**Equus caballus TOPORS Isoform of A0A9L0T1U5, TOP1 binding arginine/serine rich protein, E3 ubiquitin ligase [A0A9L0S651]**

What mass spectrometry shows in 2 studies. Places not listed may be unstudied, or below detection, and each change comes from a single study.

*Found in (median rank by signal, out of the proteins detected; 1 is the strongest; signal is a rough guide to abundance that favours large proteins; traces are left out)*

left ventricle	#570 of 2700 (1 study)
left atrium	#590 of 2800 (2 studies, 460 to 710)
right atrium	#740 of 3000 (1 study)